# Rattus norvegicus Ppa1, inorganic diphosphatase

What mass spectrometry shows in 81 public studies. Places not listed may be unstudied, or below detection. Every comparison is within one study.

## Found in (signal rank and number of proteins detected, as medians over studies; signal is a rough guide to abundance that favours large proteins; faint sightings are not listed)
- RCS cells: no. 82 of 3400 (1 study)
- PC12 cells: no. 240 of 3700 (2 studies, 140 to 350)
- testis: no. 270 of 4400 (2 studies, 180 to 370)
- cultured neuronal cells: no. 330 of 6300 (1 study)
- liver: no. 260 of 3500 (7 studies, 160 to 1300)
- INS-1E cells: no. 360 of 6300 (2 studies, 290 to 430)
- prostate: no. 290 of 3900 (1 study)
- cerebellar white matter: no. 340 of 4900 (1 study)
- retina: no. 110 of 350 (1 study)
- cortical neurons: no. 330 of 3300 (2 studies, 250 to 400)
- thymus: no. 350 of 3800 (1 study)
- INS-1 cells: no. 420 of 5000 (1 study)
- astrocytes: no. 360 of 3700 (1 study)
- neurointermediate lobe of pituitary: no. 580 of 7800 (1 study)
- cerebellum molecular layer: no. 480 of 5100 (1 study)
- ovary: no. 340 of 2400 (1 study)
- trigeminal ganglion: no. 490 of 4800 (1 study)
- submandibular gland: no. 500 of 4700 (1 study)
- cardiac fibroblasts: no. 450 of 2800 (1 study)
- hippocampus: no. 570 of 4400 (9 studies, middle half 520 to 620)
- NR8383 cells: no. 670 of 6000 (1 study)
- visual cortex: no. 380 of 1900 (1 study)
- kidney: no. 720 of 6200 (4 studies, 300 to 1300)
- frontal cortex: no. 700 of 5800 (2 studies, 390 to 1000)
- lung: no. 830 of 7600 (2 studies, 710 to 960)
- cardiomyocytes: no. 620 of 4000 (3 studies, 510 to 700)
- spinal dorsal horn: no. 410 of 1700 (1 study)
- tibialis anterior muscle: no. 260 of 640 (1 study)
- right ventricle: no. 770 of 5300 (1 study)
- bronchoalveolar lavage fluid: no. 360 of 1100 (1 study)
- left ventricle: no. 800 of 5400 (1 study)
- medial amygdala: no. 740 of 4500 (1 study)
- brain: no. 640 of 3300 (5 studies, 380 to 760)
- medial prefrontal cortex: no. 750 of 4500 (1 study)
- heart: no. 780 of 4300 (8 studies, middle half 630 to 900)
- colon: no. 510 of 1800 (1 study)
- neocortex: no. 690 of 3300 (1 study)
- skeletal muscle: no. 720 of 3400 (1 study)
- blood: no. 470 of 1400 (1 study)
- cochlea: no. 600 of 2000 (1 study)
- heart left ventricle: no. 770 of 3000 (4 studies, 490 to 1300)
- cerebral cortex: no. 890 of 3900 (1 study)
- right atrium: no. 1100 of 5700 (1 study)
- bone marrow mesenchymal stromal cells: no. 1300 of 7300 (1 study)
- left atrium: no. 1200 of 5600 (1 study)
- nucleus accumbens: no. 1200 of 5900 (2 studies, 910 to 1600)
- spinal cord: no. 1300 of 6700 (2 studies, 840 to 1800)
- R28 cells: no. 1200 of 4200 (1 study)
- cerebrospinal fluid: no. 600 of 990 (1 study)
- kidney tubules: no. 1500 of 5900 (1 study)
- oligodendrocyte precursor cells: no. 1300 of 3400 (1 study)
- glomerulus: no. 1800 of 6200 (1 study)
- urine: no. 1100 of 1900 (1 study)
- atrial cardiomyocytes: no. 2100 of 4400 (1 study)
- cardiomyocyte-neuron co-culture: no. 1700 of 2500 (1 study)

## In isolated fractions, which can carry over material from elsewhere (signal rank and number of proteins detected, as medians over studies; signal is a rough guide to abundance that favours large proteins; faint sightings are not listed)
- INS-1E cells, cytoplasm: no. 150 of 6800 (1 study)
- cultured neuronal cells, culture medium: no. 200 of 2900 (1 study)
- frontal cortex, synaptosomes: no. 720 of 6700 (1 study)
- hippocampus, synaptoneurosomes: no. 710 of 3800 (1 study)
- liver, microsomes: no. 980 of 5400 (1 study)

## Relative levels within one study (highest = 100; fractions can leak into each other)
- right ventricle 100, left ventricle 99, right atrium 52, left atrium 45
- testis 100, skeletal muscle 50, lung 34, kidney 26
- skeletal muscle 100, testis 77, kidney 69, lung 39
- liver 100, testis 81, brain 48, kidney 23
- fractions of INS-1E cells: cytoplasm 100, whole 39, nucleus 1, membranes 1

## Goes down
- bile acid diet (1% w/w, 10 days) vs control diet [colonic epithelial cells isolated from male Wistar Munich rats]: 1.4-fold (n=5)

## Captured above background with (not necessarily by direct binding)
- Lys63-ubiquitin pull-down vs control pull-down [pull-downs from primary rat cortical neuron cultures]: 7.4-fold (n=3)

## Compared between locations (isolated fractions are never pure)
- brain vs liver [Rattus norvegicus]: 2.1-fold lower (n=3)
- cytoplasm vs total lysate [Rattus norvegicus INS-1E cells]: 1.9-fold higher (n=3)
- membrane fraction vs total lysate [Rattus norvegicus INS-1E cells]: 96-fold lower (n=3)
- nucleus vs total lysate [Rattus norvegicus INS-1E cells]: 40-fold lower (n=3)
- kidney vs liver [Rattus norvegicus]: 4.4-fold lower (n=3)
- left atrium vs left ventricle [heart tissue of rats]: 2.1-fold lower (n=3)
- lung vs kidney [Rattus norvegicus]: 1.9-fold lower (n=4)
- right atrium vs right ventricle [heart tissue of rats]: 1.9-fold lower (n=3)
- leg muscle vs kidney [Rattus norvegicus]: 1.5-fold higher (n=4)
- testis vs kidney [Rattus norvegicus]: 3.9-fold higher (n=4)